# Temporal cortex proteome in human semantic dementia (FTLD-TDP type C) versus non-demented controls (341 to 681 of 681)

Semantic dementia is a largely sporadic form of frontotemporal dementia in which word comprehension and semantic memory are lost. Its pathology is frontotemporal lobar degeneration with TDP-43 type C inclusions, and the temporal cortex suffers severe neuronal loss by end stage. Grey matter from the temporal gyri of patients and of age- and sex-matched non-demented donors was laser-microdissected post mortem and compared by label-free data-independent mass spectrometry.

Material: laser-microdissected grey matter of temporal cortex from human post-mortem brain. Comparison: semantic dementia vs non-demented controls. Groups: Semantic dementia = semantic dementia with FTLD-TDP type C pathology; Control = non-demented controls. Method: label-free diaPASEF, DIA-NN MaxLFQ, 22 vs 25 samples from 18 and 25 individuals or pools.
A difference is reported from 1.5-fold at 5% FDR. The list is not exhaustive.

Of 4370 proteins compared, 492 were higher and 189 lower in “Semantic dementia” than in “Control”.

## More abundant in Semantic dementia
- PRPS1  1.9×, 19/22 agree, q=0.003
- HINT2  1.9×, 18/20 agree, q=0.02
- GSTP1  1.9×, 20/22 agree, q=0.002
- PGGT1B  1.9×, 19/22 agree, q=0.0003
- TRIM25  1.9×, 21/22 agree, q=1e-05
- PRPSAP1  1.9×, 19/22 agree, q=0.0002
- PRCP  1.9×, 16/20 agree, q=0.02
- PRPSAP2  1.9×, 18/22 agree, q=0.0006
- NAPRT  1.9×, 19/21 agree, q=0.0009
- SLC25A20  1.9×, 22/22 agree, q=8e-07
- ADH5  1.9×, 21/22 agree, q=0.0001
- HDHD2  1.9×, 20/22 agree, q=0.0007
- SPRYD4  1.9×, 20/22 agree, q=0.002
- SF3B3  1.9×, 20/22 agree, q=3e-05
- CALD1  1.9×, 21/22 agree, q=6e-05
- SLC7A11  1.9×, 22/22 agree, q=2e-05
- ILK  1.9×, 22/22 agree, q=4e-06
- CSTB  1.9×, 17/22 agree, q=0.007
- H2BC26  1.9×, 20/22 agree, q=0.02
- CAPN2  1.9×, 20/22 agree, q=5e-07
- U2AF2  1.9×, 20/22 agree, q=0.0003
- AHCYL1  1.9×, 20/22 agree, q=0.0002
- PHKG1  1.9×, 21/22 agree, q=4e-06
- EPPK1/PLEC  1.9×, 20/22 agree, q=0.0002
- TPI1  1.9×, 18/22 agree, q=0.01
- CERS1  1.9×, 19/22 agree, q=0.0001
- DDAH1  1.9×, 20/22 agree, q=0.0006
- NFIB/NFIC/NFIX  1.9×, 20/22 agree, q=0.0008
- ESD  1.9×, 18/22 agree, q=0.006
- ZC3HAV1  1.9×, 20/22 agree, q=3e-06
- PLPP3  1.9×, 18/22 agree, q=0.0005
- ADD3  1.9×, 21/22 agree, q=5e-06
- PSME2  1.9×, 21/22 agree, q=0.0003
- TMT1A  1.9×, 21/22 agree, q=6e-06
- CNN3  1.9×, 20/22 agree, q=3e-05
- RAB13  1.9×, 19/21 agree, q=0.006
- ACADS  1.9×, 18/22 agree, q=0.001
- TNS3  1.9×, 21/22 agree, q=9e-06
- ANXA5  1.9×, 19/22 agree, q=0.002
- PGM2  1.9×, 18/22 agree, q=0.001
- SLC4A1  1.9×, 21/22 agree, q=0.0003
- ASPH  1.9×, 22/22 agree, q=4e-07
- FAHD2A  1.9×, 20/22 agree, q=0.009
- SPR  1.8×, 19/21 agree, q=0.0005
- LLGL1  1.8×, 21/22 agree, q=2e-05
- FLNB  1.8×, 21/22 agree, q=6e-07
- ACAA2  1.8×, 22/22 agree, q=6e-07
- COL6A3  1.8×, 19/22 agree, q=0.0007
- MSI2  1.8×, 20/22 agree, q=9e-06
- RSU1  1.8×, 21/22 agree, q=0.002
- COTL1  1.8×, 19/22 agree, q=0.0001
- LGALS1  1.8×, 19/22 agree, q=0.03
- SRSF2/SRSF8  1.8×, 21/22 agree, q=0.004
- PRODH  1.8×, 20/22 agree, q=0.002
- C1orf198  1.8×, 18/22 agree, q=0.0005
- ACSS3  1.8×, 21/22 agree, q=1e-05
- MVD  1.8×, 19/21 agree, q=0.003
- PPA1  1.8×, 18/22 agree, q=0.02
- ACAA1  1.8×, 19/22 agree, q=0.002
- SLC39A12  1.8×, 17/20 agree, q=0.01
- ARAP1  1.8×, 20/22 agree, q=0.0002
- CTPS2  1.8×, 22/22 agree, q=3e-06
- HSD17B8  1.8×, 18/21 agree, q=0.003
- MTM1  1.8×, 21/22 agree, q=2e-05
- AHCYL2  1.8×, 20/22 agree, q=0.003
- DNPEP  1.8×, 20/22 agree, q=0.001
- ZFYVE21  1.8×, 21/22 agree, q=2e-06
- NHLRC2  1.8×, 21/22 agree, q=6e-06
- GYG1  1.8×, 18/22 agree, q=0.008
- ARVCF  1.8×, 20/22 agree, q=6e-06
- RBM39  1.8×, 20/22 agree, q=0.0002
- RAN  1.8×, 19/22 agree, q=0.005
- SHMT1  1.8×, 19/22 agree, q=0.0001
- SAMHD1  1.8×, 22/22 agree, q=5e-05
- STON2  1.8×, 20/22 agree, q=0.002
- DARS2  1.8×, 21/22 agree, q=2e-05
- PDLIM4  1.8×, 18/21 agree, q=0.0009
- LCP1  1.8×, 18/22 agree, q=0.005
- EPB41  1.8×, 22/22 agree, q=3e-06
- PRKG1  1.8×, 22/22 agree, q=8e-06
- FERMT2  1.8×, 22/22 agree, q=8e-07
- SHPK  1.8×, 20/21 agree, q=0.0005
- AK3  1.8×, 20/22 agree, q=0.009
- MRE11  1.8×, 19/21 agree, q=0.003
- GRAMD2B  1.8×, 20/21 agree, q=0.003
- GBP1  1.8×, 19/21 agree, q=0.008
- SRSF1  1.8×, 21/22 agree, q=0.01
- SNTA1  1.8×, 19/22 agree, q=3e-06
- TRA2B  1.8×, 19/22 agree, q=0.005
- DDR1  1.8×, 21/22 agree, q=0.0002
- DHX15  1.8×, 22/22 agree, q=4e-07
- FARP1  1.8×, 20/22 agree, q=4e-05
- ERAP1  1.8×, 22/22 agree, q=5e-05
- CPT2  1.8×, 22/22 agree, q=0.0001
- CRABP1  1.8×, 17/22 agree, q=0.02
- SEC61A1  1.8×, 12/15 agree, q=0.03
- PGD  1.8×, 20/22 agree, q=0.0005
- SF3A3  1.8×, 19/22 agree, q=0.0001
- UTRN  1.8×, 18/22 agree, q=3e-05
- PHKA2  1.8×, 19/20 agree, q=0.0002
- PML  1.7×, 20/20 agree, q=0.0009
- TAPBP  1.7×, 15/17 agree, q=0.02
- SNRNP40  1.7×, 16/19 agree, q=0.02
- AASS  1.7×, 21/21 agree, q=0.0002
- ERLIN2  1.7×, 21/22 agree, q=2e-06
- HLA-A  1.7×, 17/22 agree, q=0.002
- NIT1  1.7×, 19/22 agree, q=0.02
- YES1  1.7×, 22/22 agree, q=1e-05
- CYP4F11  1.7×, 17/18 agree, q=0.006
- IFIT1  1.7×, 20/22 agree, q=0.004
- BST2  1.7×, 19/22 agree, q=0.02
- DDX17  1.7×, 21/22 agree, q=1e-05
- EHD2  1.7×, 20/22 agree, q=2e-05
- HNRNPF  1.7×, 21/22 agree, q=2e-05
- TRA2A  1.7×, 20/22 agree, q=0.005
- PLEKHA7  1.7×, 19/19 agree, q=0.0002
- OGFRL1  1.7×, 20/22 agree, q=9e-05
- DDX39B  1.7×, 22/22 agree, q=5e-06
- SERPING1  1.7×, 21/22 agree, q=0.002
- PLXNB2  1.7×, 22/22 agree, q=7e-06
- CPNE6  1.7×, 19/22 agree, q=0.006
- FUBP3  1.7×, 21/22 agree, q=3e-05
- HSPB1  1.7×, 20/22 agree, q=0.002
- KIT  1.7×, 19/22 agree, q=0.001
- EIF4A3  1.7×, 21/22 agree, q=0.0004
- LUC7L/LUC7L2  1.7×, 18/21 agree, q=0.003
- GAN  1.7×, 20/22 agree, q=5e-05
- SRSF10  1.7×, 19/22 agree, q=0.02
- CDH20  1.7×, 18/22 agree, q=0.0002
- SEPTIN2  1.7×, 21/22 agree, q=8e-05
- AK1  1.7×, 20/22 agree, q=3e-05
- GMPPB  1.7×, 21/22 agree, q=0.001
- TNS1  1.7×, 21/22 agree, q=5e-05
- H3-7  1.7×, 19/22 agree, q=0.008
- LAMB2  1.7×, 19/22 agree, q=0.0003
- MNDA  1.7×, 19/21 agree, q=0.03
- RBM8A  1.7×, 20/22 agree, q=0.004
- RPS6KA2  1.7×, 22/22 agree, q=8e-06
- LAMC1  1.7×, 19/22 agree, q=0.001
- SDC4  1.7×, 18/22 agree, q=0.04
- MACROH2A1  1.7×, 21/22 agree, q=0.003
- ALDH6A1  1.7×, 20/22 agree, q=0.004
- PALLD  1.7×, 20/22 agree, q=0.002
- NOP58  1.7×, 20/22 agree, q=7e-05
- NID2  1.7×, 19/22 agree, q=0.0003
- ALB  1.7×, 19/22 agree, q=0.04
- ITGA2  1.7×, 16/20 agree, q=0.01
- SLC38A3  1.7×, 19/22 agree, q=0.0006
- LAMA5  1.7×, 19/22 agree, q=0.0003
- NFIX  1.7×, 20/21 agree, q=0.005
- PCNA  1.7×, 22/22 agree, q=3e-05
- SRSF7  1.7×, 20/22 agree, q=0.004
- RPA1  1.7×, 21/22 agree, q=2e-05
- ACADVL  1.7×, 21/22 agree, q=3e-06
- RHOBTB3  1.7×, 15/17 agree, q=0.04
- HDAC2  1.7×, 21/22 agree, q=3e-05
- STARD10  1.7×, 22/22 agree, q=0.002
- ANXA4  1.7×, 18/22 agree, q=0.004
- FNTA  1.7×, 20/22 agree, q=0.0005
- GSTM5  1.7×, 21/22 agree, q=0.002
- AIFM3  1.7×, 21/22 agree, q=0.0001
- IRAG1  1.7×, 21/21 agree, q=0.0004
- NEK7  1.7×, 22/22 agree, q=2e-05
- PARP1  1.7×, 21/22 agree, q=3e-07
- COL4A2  1.6×, 19/22 agree, q=0.008
- GPRC5B  1.6×, 21/22 agree, q=0.001
- APPL2  1.6×, 20/22 agree, q=1e-05
- DEK  1.6×, 20/22 agree, q=0.001
- RO60  1.6×, 21/22 agree, q=2e-06
- PRDX1  1.6×, 17/22 agree, q=0.009
- GNA12  1.6×, 20/22 agree, q=9e-06
- SLC44A2  1.6×, 20/22 agree, q=0.0001
- HIP1R  1.6×, 21/22 agree, q=0.0001
- CYBRD1  1.6×, 16/22 agree, q=0.009
- SUN2  1.6×, 19/21 agree, q=0.01
- ASRGL1  1.6×, 19/22 agree, q=0.03
- PAFAH1B2  1.6×, 18/22 agree, q=0.01
- PAFAH1B3  1.6×, 21/22 agree, q=0.002
- CYP27A1  1.6×, 18/20 agree, q=0.006
- DARS1  1.6×, 19/22 agree, q=0.0001
- HBB  1.6×, 19/22 agree, q=0.01
- SLC20A2  1.6×, 20/22 agree, q=0.005
- PDPR  1.6×, 21/22 agree, q=0.0002
- MYG1  1.6×, 20/22 agree, q=0.0003
- ALDH1A2/ALDH1A1/ALDH2/…  1.6×, 19/22 agree, q=0.005
- SMC3  1.6×, 22/22 agree, q=1e-06
- HADHB  1.6×, 21/22 agree, q=8e-06
- GFUS  1.6×, 19/22 agree, q=0.02
- KDSR  1.6×, 21/22 agree, q=7e-05
- NOS1  1.6×, 20/22 agree, q=0.0006
- ITIH4  1.6×, 20/22 agree, q=0.005
- NES  1.6×, 20/22 agree, q=0.0004
- HSDL2  1.6×, 20/22 agree, q=2e-05
- FLNC  1.6×, 19/22 agree, q=0.0005
- PDCD4  1.6×, 21/22 agree, q=0.0003
- FKBP2  1.6×, 21/22 agree, q=0.01
- ADPRS  1.6×, 19/22 agree, q=0.02
- PLCXD3  1.6×, 19/22 agree, q=0.02
- RNPEP  1.6×, 22/22 agree, q=0.0009
- PTGR1  1.6×, 17/22 agree, q=0.03
- EPS8  1.6×, 20/21 agree, q=0.003
- ILF2  1.6×, 21/22 agree, q=0.002
- VWA5A  1.6×, 20/22 agree, q=0.0006
- H2AC4/H2AZ1/H2AC11/…  1.6×, 21/22 agree, q=0.04
- ALCAM  1.6×, 20/22 agree, q=7e-05
- RNH1  1.6×, 22/22 agree, q=0.0001
- CYBB  1.6×, 16/17 agree, q=0.01
- LMNB1  1.6×, 21/22 agree, q=2e-05
- RPRD1B  1.6×, 20/22 agree, q=0.003
- VPS26C  1.6×, 12/14 agree, q=0.05
- SQOR  1.6×, 21/22 agree, q=0.0003
- DPP7  1.6×, 16/21 agree, q=0.008
- CLDN5  1.6×, 16/19 agree, q=0.007
- NUMA1  1.6×, 21/22 agree, q=1e-05
- TSPO  1.6×, 18/20 agree, q=0.0006
- PDS5B  1.6×, 19/20 agree, q=0.04
- HADHA  1.6×, 21/22 agree, q=2e-05
- LAMB1  1.6×, 18/21 agree, q=0.005
- GALK1  1.6×, 22/22 agree, q=7e-07
- SNAP23  1.6×, 18/22 agree, q=0.03
- CNRIP1  1.6×, 17/22 agree, q=0.04
- CNOT3  1.6×, 13/14 agree, q=0.002
- SERPINB1  1.6×, 19/22 agree, q=0.02
- ITGA1  1.6×, 21/22 agree, q=6e-06
- MYO1C  1.6×, 20/22 agree, q=0.0007
- GRB2  1.6×, 18/22 agree, q=0.03
- RELA  1.6×, 20/22 agree, q=0.0005
- BCAT1  1.6×, 20/21 agree, q=0.0006
- ANK1  1.6×, 21/22 agree, q=0.0003
- NAGK  1.6×, 21/22 agree, q=8e-05
- EPHX1  1.6×, 20/22 agree, q=3e-05
- NID1  1.6×, 20/22 agree, q=0.0003
- GYS1  1.6×, 22/22 agree, q=0.0007
- ALOX5AP  1.6×, 19/20 agree, q=0.01
- HBA1  1.6×, 20/22 agree, q=0.05
- LRIG1  1.6×, 20/22 agree, q=0.0002
- GANAB  1.6×, 20/22 agree, q=0.005
- BCAM  1.6×, 17/22 agree, q=0.003
- DTNB/DTNA  1.6×, 20/22 agree, q=0.0007
- TOP1  1.6×, 20/22 agree, q=0.0009
- DMD  1.6×, 21/22 agree, q=0.004
- GGT1  1.6×, 18/22 agree, q=0.01
- TGFBI  1.6×, 17/20 agree, q=0.04
- MYO6  1.6×, 20/22 agree, q=3e-05
- EIF3G  1.6×, 21/22 agree, q=0.03
- NXN  1.6×, 18/22 agree, q=0.02
- SLC7A10  1.6×, 19/22 agree, q=0.003
- IMPDH2  1.6×, 21/22 agree, q=2e-05
- TNS2  1.6×, 18/20 agree, q=0.001
- TKFC  1.6×, 20/22 agree, q=0.001
- SRR  1.6×, 18/22 agree, q=0.002
- MPI  1.6×, 19/22 agree, q=0.01
- TMX1  1.6×, 20/22 agree, q=0.0001
- RIGI  1.6×, 17/19 agree, q=0.02
- NEBL  1.6×, 19/22 agree, q=0.001
- ARPIN  1.6×, 20/22 agree, q=0.0007
- PTPRC  1.5×, 18/22 agree, q=0.005
- HEBP1  1.5×, 19/22 agree, q=0.01
- ACP1  1.5×, 18/22 agree, q=0.04
- ACSF2  1.5×, 21/22 agree, q=7e-05
- MTA2  1.5×, 18/19 agree, q=0.005
- PAICS  1.5×, 18/22 agree, q=0.01
- HTATSF1  1.5×, 20/21 agree, q=0.0009
- LYPLAL1  1.5×, 21/22 agree, q=0.001
- PABPN1  1.5×, 20/22 agree, q=0.02
- SMYD5  1.5×, 21/22 agree, q=0.004
- HHATL  1.5×, 20/22 agree, q=0.02
- XPOT  1.5×, 21/22 agree, q=0.0001
- ERBB4  1.5×, 19/22 agree, q=0.001
- PACSIN3  1.5×, 20/22 agree, q=0.002
- VAT1L  1.5×, 19/22 agree, q=0.02
- TAP1  1.5×, 18/20 agree, q=0.01
- PITPNC1  1.5×, 19/22 agree, q=0.0005
- DTNA  1.5×, 20/22 agree, q=0.0001
- SYPL1  1.5×, 18/22 agree, q=0.005
- ACO1  1.5×, 16/22 agree, q=0.003
- MRI1  1.5×, 20/22 agree, q=0.0005
- PTBP1  1.5×, 18/22 agree, q=0.003
- KYAT1  1.5×, 21/22 agree, q=0.0007
- TKT  1.5×, 20/22 agree, q=0.001
- SAE1  1.5×, 20/22 agree, q=0.0003
- SLC27A1  1.5×, 22/22 agree, q=0.001
- COL6A1  1.5×, 18/22 agree, q=0.01
- SRSF3  1.5×, 18/22 agree, q=0.02
- NCL  1.5×, 22/22 agree, q=0.001
- GMPPA  1.5×, 19/22 agree, q=0.004
- TWF1  1.5×, 20/22 agree, q=0.0002
- PLIN3  1.5×, 18/22 agree, q=0.02
- SMS  1.5×, 22/22 agree, q=2e-05
- ITGB5  1.5×, 21/22 agree, q=0.02
- ABTB3  1.5×, 16/18 agree, q=0.02
- SPON1  1.5×, 21/22 agree, q=0.003
- SCRIB  1.5×, 19/22 agree, q=0.0001
- CHORDC1  1.5×, 19/22 agree, q=0.04
- RUVBL2  1.5×, 21/22 agree, q=0.0002
- OAT  1.5×, 20/22 agree, q=0.004
- PHKB  1.5×, 20/22 agree, q=2e-05
- NIBAN2  1.5×, 20/22 agree, q=0.0002
- MAGOH/MAGOHB  1.5×, 18/21 agree, q=0.03
- STAT3  1.5×, 18/22 agree, q=0.0008
- FKBP5  1.5×, 20/22 agree, q=0.006
- SNX18  1.5×, 20/22 agree, q=3e-05
- ITPR2  1.5×, 20/22 agree, q=0.0002
- PFN1  1.5×, 19/22 agree, q=0.04
- HSPG2  1.5×, 19/22 agree, q=0.006
- H4C1  1.5×, 18/22 agree, q=0.05
- EPS15  1.5×, 20/22 agree, q=0.0001
- PHKA1  1.5×, 19/22 agree, q=0.002
- GTF2I  1.5×, 22/22 agree, q=9e-07
- RACK1  1.5×, 20/22 agree, q=0.002
- RUVBL1  1.5×, 19/22 agree, q=0.0003
- STOM  1.5×, 17/22 agree, q=0.02
- DHX9  1.5×, 22/22 agree, q=3e-06
- ATIC  1.5×, 21/22 agree, q=0.0001
- ABAT  1.5×, 18/22 agree, q=0.004
- NEK9  1.5×, 19/22 agree, q=0.001
- BLMH  1.5×, 18/21 agree, q=0.03
- CSK  1.5×, 22/22 agree, q=0.0005
- PSPC1  1.5×, 20/22 agree, q=0.008
- IFI16  1.5×, 15/18 agree, q=0.04
- PGLS  1.5×, 20/22 agree, q=0.0002
- PGK1  1.5×, 19/22 agree, q=0.04

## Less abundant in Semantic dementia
- CEND1  1.5×, 20/22 agree, q=0.0008
- PPP1R16B  1.5×, 15/16 agree, q=0.006
- NPTX1  1.5×, 20/22 agree, q=0.0001
- SYNGR1  1.5×, 21/22 agree, q=0.0003
- C1QTNF4  1.5×, 16/18 agree, q=0.01
- CLEC2L  1.5×, 11/12 agree, q=0.03
- SLITRK4  1.5×, 16/18 agree, q=0.02
- HYCC2  1.5×, 20/22 agree, q=8e-05
- SNCG  1.5×, 21/22 agree, q=0.01
- AMPH  1.5×, 21/22 agree, q=0.0001
- CEP170B  1.5×, 20/22 agree, q=0.0008
- SYT1  1.5×, 22/22 agree, q=9e-06
- SGTB  1.5×, 20/22 agree, q=0.0002
- RAB3D  1.5×, 22/22 agree, q=0.0003
- TMEM143  1.5×, 15/19 agree, q=0.04
- NUMBL  1.5×, 21/22 agree, q=0.0002
- FAIM2  1.5×, 20/22 agree, q=0.001
- PDK3  1.5×, 21/22 agree, q=1e-05
- GNAI1  1.5×, 22/22 agree, q=9e-06